== Mus musculus Ufsp2 Ufm1-specific protease 2 ==

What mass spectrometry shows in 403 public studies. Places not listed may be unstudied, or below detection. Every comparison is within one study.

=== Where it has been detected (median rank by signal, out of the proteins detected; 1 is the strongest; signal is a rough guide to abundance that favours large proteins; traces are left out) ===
- pancreas [rank 820 of 4800 (4 studies, 410 to 1100)]
- N9 microglia [rank 980 of 6300 (1 study)]
- dorsal root ganglion [rank 1200 of 7900 (3 studies, 940 to 2900)]
- intestinal crypt (Paneth cell-enriched) [rank 510 of 1000 (1 study)]
- Paneth cells (Mus musculus with Salmonella enterica) [rank 1100 of 4600 (1 study)]
- colon epithelium (Mus musculus with Citrobacter rodentium) [rank 1300 of 6300 (1 study)]
- Paneth cells [rank 1300 of 4600 (1 study)]
- E0771 cells [rank 1500 of 6000 (1 study)]
- small intestine epithelium [rank 1300 of 4900 (1 study)]
- B16-F10 cells [rank 1700 of 7400 (1 study)]
- subcutaneous adipose tissue [rank 1900 of 8700 (1 study)]
- colon epithelial cells [rank 1600 of 5800 (4 studies, 1300 to 2600)]
- gonadal white adipocytes [rank 1800 of 7600 (1 study)]
- lacrimal gland [rank 800 of 1500 (1 study)]
- pancreatic islets [rank 1800 of 7200 (4 studies, 1200 to 2300)]
- lung fibroblasts [rank 1800 of 7100 (1 study)]
- MIN6 cells [rank 1600 of 5600 (2 studies, 960 to 2200)]
- pericytes [rank 1500 of 5000 (1 study)]
- gastric epithelial cells [rank 1400 of 4400 (1 study)]
- NSC-34 cells [rank 1700 of 6300 (1 study)]
- visceral adipose tissue [rank 2000 of 8700 (1 study)]
- late 2-cell embryo [rank 1600 of 5200 (2 studies, 1300 to 1900)]
- splenic red pulp macrophages [rank 1800 of 6400 (1 study)]
- MII oocytes [rank 1600 of 5200 (3 studies, 1600 to 1800)]
- hepatocytes [rank 1700 of 4900 (4 studies, 1000 to 2200)]
- liver-recruited macrophages [rank 1600 of 4600 (1 study)]
- colon [rank 2200 of 8200 (4 studies, 1400 to 3100)]
- KP-1 cells [rank 1500 of 3600 (1 study)]
- late 1-cell embryo [rank 1800 of 5200 (2 studies, 1600 to 2100)]
- submandibular gland [rank 1600 of 3900 (1 study)]
- quadriceps muscle [rank 1600 of 4200 (2 studies, 1500 to 1800)]
- macrophages [rank 1900 of 5500 (2 studies)]
- CGR8 cells [rank 2000 of 6000 (1 study)]
- lymph node fibroblastic reticular cells [rank 1400 of 2800 (1 study)]
- prostate [rank 1500 of 3100 (2 studies, 1200 to 1800)]
- ileum [rank 2100 of 6100 (1 study)]
- mini-oocytes [rank 2100 of 6000 (1 study)]
- Neuro-2a cells [rank 2300 of 7200 (2 studies, 1900 to 2600)]
- calvarial osteoblasts [rank 1900 of 4800 (1 study)]
- bone marrow-derived macrophages [rank 2100 of 6200 (8 studies, middle half 1800 to 2300)]
- cultured microglia [rank 2300 of 7000 (1 study)]
- cortical astrocytes [rank 2200 of 6500 (1 study)]
- Hoxb8-derived macrophages [rank 2000 of 5100 (2 studies, 1700 to 2200)]
- epididymal white adipose tissue [rank 2100 of 5500 (4 studies, 820 to 2700)]
- bone marrow-derived macrophages (Mus musculus with Mycobacterium avium) [rank 1300 of 2100 (1 study)]
- heart left ventricle [rank 2000 of 5100 (2 studies, 1300 to 2700)]
- immortalized bone marrow-derived macrophages [rank 2000 of 5100 (3 studies, 1800 to 4100)]
- pluripotent stem cells [rank 2400 of 7000 (1 study)]
- full-grown oocytes [rank 1800 of 3800 (2 studies, 1400 to 2100)]
- liver [rank 2100 of 5300 (66 studies, middle half 1800 to 2400)]
- bone marrow-derived dendritic cells (Mus musculus with Murine coronavirus) [rank 1500 of 2600 (1 study)]
- lymph node T cells [rank 2400 of 7000 (1 study)]
- KPK cells [rank 1800 of 3700 (1 study)]
- Ba/F3 cells [rank 2100 of 5300 (2 studies, 1600 to 2700)]
- microglia [rank 2200 of 5600 (10 studies, middle half 2100 to 2500)]
- sperm [rank 2000 of 4600 (2 studies, 1700 to 2300)]
- peritoneal macrophages [rank 2400 of 6800 (1 study)]
- diaphragm [rank 2300 of 6100 (1 study)]
- fibroblasts [rank 2400 of 6400 (2 studies, 1900 to 2900)]
- gastrocnemius muscle [rank 1900 of 4100 (3 studies, 1800 to 2100)]
- proximal colon [rank 2400 of 5900 (1 study)]
- LLC cells [rank 2300 of 5500 (1 study)]
- testis [rank 2800 of 8400 (3 studies, 2000 to 5300)]
- B16 cells [rank 2300 of 5600 (1 study)]
- distal colon [rank 2400 of 6000 (1 study)]
- spinal cord macrophages [rank 2900 of 8400 (1 study)]
- IMG microglial cells [rank 2800 of 7700 (2 studies, 2600 to 2900)]
- stomach [rank 2800 of 7700 (3 studies, 2700 to 3200)]
- Pfa1 cells [rank 2000 of 4100 (1 study)]
- immortalized macrophages [rank 2200 of 4900 (1 study)]
- C2C12 cells [rank 2500 of 6100 (2 studies, 2100 to 2900)]
- kidney [rank 2500 of 5900 (16 studies, middle half 2000 to 3200)]
- NIH-3T3 cells [rank 2300 of 4900 (5 studies, 900 to 3900)]
- skeletal muscle [rank 2200 of 4600 (5 studies, 1600 to 3800)]
- MutuDC cells [rank 2600 of 6400 (1 study)]
- brown adipose tissue [rank 2600 of 6000 (5 studies, 2400 to 3300)]
- neural retina [rank 2600 of 6200 (2 studies, 2500 to 2700)]
- oocytes [rank 2000 of 3600 (4 studies, 970 to 2700)]
- mIMCD-3 cells [rank 2400 of 5100 (2 studies, 1800 to 2900)]
- embryonic fibroblasts [rank 2700 of 6500 (18 studies, middle half 2100 to 3200)]
- Y1 cells [rank 2000 of 3400 (1 study)]
- CD8+ T cells [rank 2900 of 7100 (9 studies, middle half 2400 to 3600)]
- preosteoclasts [rank 2600 of 5600 (1 study)]
- primary hepatocytes [rank 2400 of 4900 (2 studies, 2100 to 2800)]
- round spermatids [rank 2900 of 7000 (1 study)]
- spermatocytes [rank 2900 of 7000 (1 study)]
- mast cells [rank 2800 of 6600 (1 study)]
- cancer-associated fibroblasts [rank 2600 of 5500 (1 study)]
- sublingual gland [rank 2200 of 3900 (1 study)]
- intestinal organoids [rank 2600 of 5300 (2 studies, 2500 to 2600)]
- skin fibroblasts [rank 2600 of 5400 (1 study)]
- lung tumor [rank 2600 of 5500 (1 study)]
- nucleus pulposus [rank 2300 of 4300 (1 study)]
- B cells [rank 2900 of 6800 (2 studies, 2400 to 3400)]
- oocytes and preimplantation embryos [rank 1800 of 2600 (1 study)]
- RAW264.7 cells [rank 2500 of 5100 (4 studies, 1800 to 3700)]
- forebrain [rank 3100 of 7600 (1 study)]
- forearm bone [rank 2900 of 6400 (1 study)]
- hippocampal neurons [rank 3100 of 7300 (2 studies, 3000 to 3300)]
- hematopoietic progenitor cells [rank 3000 of 6600 (1 study)]
- marginal zone B cells [rank 2600 of 4900 (1 study)]
- splenic marginal zone B cells [rank 2600 of 4900 (1 study)]
- spleen [rank 3300 of 7800 (8 studies, middle half 3100 to 3800)]
- heart [rank 2700 of 5200 (8 studies, middle half 2400 to 3200)]
- spermatogonia [rank 3200 of 7300 (1 study)]
- brain endothelial cells [rank 3000 of 6400 (2 studies, 2800 to 3100)]
- liver sinusoidal endothelial cells [rank 3000 of 6500 (1 study)]
- peritoneal mast cells [rank 2600 of 4700 (1 study)]
- BV-2 cells [rank 3000 of 6100 (4 studies, 1300 to 3900)]
- cytotoxic T cells [rank 3100 of 6700 (4 studies, 2700 to 3500)]
- kidney tubules [rank 2900 of 6100 (2 studies, 2700 to 3200)]
- small intestine [rank 2900 of 6000 (2 studies, 2800 to 3100)]
- pancreatic epithelial cells [rank 2800 of 5400 (1 study)]
- T cells [rank 3300 of 7400 (1 study)]
- muscle [rank 2300 of 3500 (1 study)]
- femur [rank 3100 of 6200 (1 study)]
- peritoneal exudate cells [rank 2700 of 4700 (1 study)]
- podocytes [rank 2900 of 5500 (2 studies, 2400 to 3300)]
- pelvis [rank 3100 of 6100 (1 study)]
- kidney medullary cells [rank 2500 of 4200 (1 study)]
- Hoxb8 progenitor cells [rank 2700 of 4800 (1 study)]
- mixed forebrain culture [rank 2300 of 3300 (1 study)]
- soleus muscle [rank 2800 of 4900 (4 studies, 1700 to 3000)]
- gonadal adipose tissue [rank 3200 of 6400 (1 study)]
- osteoclasts [rank 2300 of 3400 (1 study)]
- bEnd.3 cells [rank 3000 of 5600 (1 study)]
- intestinal epithelial cells [rank 3400 of 7300 (1 study)]
- lung neutrophils [rank 2600 of 4200 (1 study)]
- spleen B cells [rank 3100 of 5900 (2 studies, 2900 to 3200)]
- spinal cord neural stem cells [rank 2900 of 5400 (1 study)]
- activated B cells [rank 3600 of 7800 (2 studies, 3300 to 3800)]
- LM3 cells [rank 3100 of 5800 (1 study)]
- large intestine [rank 3500 of 7300 (1 study)]
- jejunum [rank 3600 of 7600 (2 studies, 2700 to 4400)]
- tenocytes [rank 3200 of 6200 (1 study)]
- AML cells [rank 3100 of 5600 (1 study)]
- lung [rank 3300 of 6600 (11 studies, middle half 3300 to 3600)]
- right atrium [rank 3000 of 5500 (2 studies, 2800 to 3300)]
- blood progenitor cells [rank 3800 of 8300 (1 study)]
- MEF cells [rank 3000 of 5100 (1 study)]
- glomeruli [rank 4100 of 9700 (1 study)]
- reprogrammed hepatocytes [rank 2600 of 3800 (1 study)]
- Hoxb8-derived neutrophils [rank 2600 of 3900 (1 study)]
- adipose tissue [rank 3400 of 6500 (1 study)]
- cerebellum [rank 3400 of 6600 (5 studies, 3200 to 4900)]
- intestine [rank 3700 of 7800 (2 studies, 2900 to 4600)]
- cardiac outflow tract [rank 3400 of 6200 (1 study)]
- hippocampus [rank 3300 of 6000 (15 studies, middle half 2800 to 3800)]
- forebrain excitatory neurons [rank 2900 of 4700 (1 study)]
- colon (Mus musculus with Citrobacter rodentium) [rank 2900 of 4700 (1 study)]
- Th2 cells [rank 3600 of 7200 (2 studies, 3100 to 4200)]
- brain [rank 3400 of 6100 (23 studies, middle half 3000 to 4000)]
- subcutaneous white adipose tissue [rank 3400 of 6100 (3 studies, 3200 to 3400)]
- hepatoma cells [rank 4000 of 8600 (1 study)]
- prefrontal cortex [rank 3400 of 6200 (3 studies, 2100 to 3800)]
- left atrium [rank 3200 of 5300 (2 studies, 2800 to 3600)]
- ML-1 cells [rank 3700 of 7000 (1 study)]
- thalamus [rank 4100 of 8800 (1 study)]
- thoracic aorta [rank 3900 of 7900 (1 study)]
- cerebral cortex [rank 3700 of 6900 (6 studies, 3300 to 4400)]
- J774A.1 cells [rank 3400 of 5900 (1 study)]
- bone marrow monocytes [rank 2800 of 4100 (1 study)]
- retina [rank 3500 of 6100 (5 studies, 3000 to 4700)]
- embryonic stem cells [rank 3300 of 5300 (9 studies, middle half 2900 to 3900)]
- embryo [rank 3300 of 5400 (2 studies, 2900 to 3700)]
- astrocytes [rank 3700 of 6800 (2 studies, 3100 to 4300)]
- primary myoblasts [rank 3500 of 6000 (1 study)]
- calvaria [rank 3100 of 4600 (1 study)]
- Hepa 1-6 cells [rank 3600 of 6100 (2 studies, 3100 to 4000)]
- right ventricle [rank 3200 of 5000 (2 studies, 3100 to 3400)]
- striatum [rank 3700 of 6500 (3 studies, 3500 to 4000)]
- left ventricle [rank 3200 of 4900 (3 studies, 3200 to 3300)]
- CD4+ T cells [rank 3900 of 7100 (5 studies, 3200 to 4600)]
- sciatic nerve [rank 3800 of 6700 (4 studies, 2100 to 4400)]
- cortical neurons (Mus musculus with West Nile virus) [rank 3200 of 4800 (1 study)]
- retinal progenitor cells [rank 3200 of 4700 (1 study)]
- paw skin [rank 3900 of 6900 (2 studies, 3600 to 4300)]
- nucleus accumbens [rank 3500 of 5400 (1 study)]
- neocortex [rank 3500 of 5100 (1 study)]
- ovary [rank 4100 of 6900 (2 studies, 3600 to 4600)]
- cortical neurons [rank 4100 of 6900 (3 studies, 3700 to 4400)]
- pancreatic cancer cells [rank 4200 of 7100 (1 study)]
- embryo head [rank 4300 of 7400 (1 study)]
- hypothalamus [rank 4100 of 6700 (4 studies, 3400 to 4300)]
- kidney glomerulus [rank 4700 of 8800 (1 study)]
- bone marrow [rank 4400 of 7600 (2 studies, 3700 to 5100)]
- thymus [rank 4600 of 7900 (2 studies, 4400 to 4800)]
- muscle stem cells [rank 4200 of 6900 (1 study)]
- spinal cord stem cell cultures [rank 4500 of 7700 (1 study)]
- primary neurons [rank 5000 of 9200 (1 study)]
- head [rank 4000 of 5800 (1 study)]
- anterior presomitic mesoderm [rank 5000 of 7800 (1 study)]
- mammary xenograft tumor (Homo sapiens with Mus musculus) [rank 5200 of 8300 (1 study)]
- somites [rank 5100 of 7500 (1 study)]
- posterior presomitic mesoderm [rank 5100 of 7400 (1 study)]

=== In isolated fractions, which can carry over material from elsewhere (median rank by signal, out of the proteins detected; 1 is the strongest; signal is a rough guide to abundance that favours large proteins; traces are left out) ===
- gastrocnemius muscle, soluble fraction [rank 1300 of 4300 (1 study)]
- brain and spinal cord, myelin [rank 1300 of 4400 (1 study)]
- gonadal white adipocytes, culture medium [rank 1900 of 6900 (1 study)]
- C2C12 cells, cytoplasm [rank 2000 of 6900 (1 study)]
- hippocampus, synaptosomes [rank 2400 of 8100 (1 study)]
- bone marrow, membranes [rank 2400 of 8500 (1 study)]

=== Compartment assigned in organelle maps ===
- endoplasmic reticulum [cortical neurons, primary neurons]
- endoplasmic reticulum and golgi apparatus [E14TG2a cells]

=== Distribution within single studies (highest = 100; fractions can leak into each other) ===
- liver 100, kidney 74, brain 54
- liver 100, kidney 82, brain 52
- liver 100, stomach 93, kidney 88, gonadal adipose tissue 77, down to heart 41
- dorsal root ganglion 100, dorsal spinal cord 25, paw skin 21, sciatic nerve 15
- fractions of 4T1 cells: 2800 g pellet 100, blebbisomes 76, large extracellular vesicles 55, motile vesicles 30, down to small extracellular vesicles 15

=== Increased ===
- whole aorta of Srf-floxed mice treated with tamoxifen; smooth muscle Srf knockout vs Cre-negative control: 1.6x (n=6)
- cytoplasmic fraction of bone marrow cells from INR leukemic mice co-cultured with bone marrow endothelial cells; Compound 27 Elovl1 inhibitor (5 days) vs vehicle: 1.6x (n=3)
- mouse embryonic stem cells (E14TG2a) differentiated towards epiblast-like cells; 72 h of epiblast-like cell induction vs untreated: 1.7x (n=4)
- mouse E14Tg2a embryonic stem cells; serum/LIF steady state vs 2iL ground state: 2.9x (n=3)
- mouse E14Tg2a embryonic stem cells; epiblast-like stem cells (72 h) vs 2iL ground state: 2.6x (n=3)
- mouse E14Tg2a embryonic stem cells; 2iL to serum/LIF for 3 days vs 2iL: 1.8x (n=3)
- mouse E14Tg2a embryonic stem cells; 2iL to serum/LIF for 7 days vs 2iL: 4.7x (n=3)
- hearts of mice; AAV wild-type Rbm20 vs PBS, in wild-type mice: 1.3x (n=4)
- hearts of mice; Rbm20-R636Q homozygous (DCM) vs wild type, both given PBS: 1.4x (n=4)
- mitochondria isolated from liver of adult C3H/HeJ mice; DEN-induced tumor vs saline-treated liver: 2.6x (n=8)
- mitochondria isolated from liver of adult C3H/HeJ mice; DEN-induced tumor vs nontumor tissue of DEN-treated mice: 2.5x (n=9)
- cytoplasmic fraction of livers from 3-month-old C57BL/6 mice; hepatocyte-specific Atg7 knockout vs control: 1.8x
- cytoplasmic fraction of livers from 3-month-old C57BL/6 mice; hepatocyte Atg7 knockout with p62 S351A vs control: 2.2x
- cytoplasmic fraction of livers from 3-month-old C57BL/6 mice; hepatocyte Atg7 knockout with p62 T352A vs control: 1.9x
- oocytes isolated from mouse ovaries; postnatal day 15 vs day 10: 1.8x (n=6)
- primary hepatocytes isolated from liver of adult male C57BL/6NTac mice and 2D-cultured vs liver of adult male C57BL/6NTac mice; 24 h 2D culture of primary hepatocytes vs whole liver: 2.6x (n=8)
- sorted male germ cells from mouse testis; zygotene vs leptotene spermatocytes: 1.5x (n=3)
- subcutaneous white adipose tissue of adult male C57BL/6 mice; high-fat diet vs control diet: 1.8x (n=6)
- testes of adult mice; Mov10l1 conditional knockout vs littermate control: 7.2x (n=5)

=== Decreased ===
- primary B cells from mouse lymph nodes; activated vs naive: 1.7x (n=3)
- TRF2ts Trf2-/-;p53-/- mouse embryonic fibroblasts; Ube2d3 knockdown vs control shRNA, both after 3 h telomere uncapping at 37 °C: 2.2x (n=3)
- mouse embryonic stem cell-derived gastruloids; 48 h vs 0 h: quantified only in 0 h (n=3)
- mouse embryonic stem cell-derived gastruloids; 72 h vs 0 h: 1.7x (n=3)
- mouse embryonic stem cell-derived gastruloids; 96 h vs 0 h: 1.7x (n=3)
- oocyte-like cells (mini-oocytes) induced in culture from mouse embryonic stem cells vs fully grown oocytes collected from ovaries of mice; 4F mini-oocytes (day 21) vs in vivo fully grown oocytes: 1.8x (n=3)
- oocyte-like cells (mini-oocytes) induced in culture from mouse embryonic stem cells vs fully grown oocytes collected from ovaries of mice; 8F mini-oocytes (day 21) vs in vivo fully grown oocytes: 1.5x (n=3)
- mouse oocytes and preimplantation embryos; morula vs 8-cell embryo: 1.6x (n=3)
- oocytes isolated from mouse ovaries; postnatal day 5 vs day 2: 1.9x (n=6)

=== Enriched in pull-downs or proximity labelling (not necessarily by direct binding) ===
- streptavidin pull-downs of APEX2-biotinylated proteins from the substantia nigra pars compacta of adult mice with Anxa1-Cre-targeted dopamine neurons; Anxa1-Cre APEX2 pull-down vs Cre-negative control, Lrrk2 G2019S vehicle: quantified only in G2019S vehicle (n=3)

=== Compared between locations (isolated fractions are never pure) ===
- extracellular vesicles from mouse 4T1 breast cancer cells; MoVes vs large EVs: 2.1x lower (n=3)
- Mus musculus; dorsal spinal cord vs dorsal root ganglia: 3.8x lower (n=6)
- Mus musculus; kidney vs brain: 1.5x higher (n=2)
- Mus musculus nuclear extract; kidney vs liver, ZT4: 2.7x lower (n=3)
- Mus musculus nuclear extract; kidney vs liver, ZT7: 1.9x lower (n=3)
- heart tissue of mice; left atrium vs left ventricle: 1.5x higher (n=3)
- Mus musculus; liver vs brain: 1.8x higher (n=2)
- Mus musculus; liver vs brain: 1.9x higher (n=2)
- Mus musculus nuclear extract; lung vs liver, ZT7: 2.4x lower (n=3)
- mouse neural stem cells; nucleus vs cytosol: 1.7x higher (n=4)
- Mus musculus; podocytes vs endothelial cells: 2.4x higher (n=5)
- heart tissue of mice; right atrium vs right ventricle: 1.7x higher (n=3)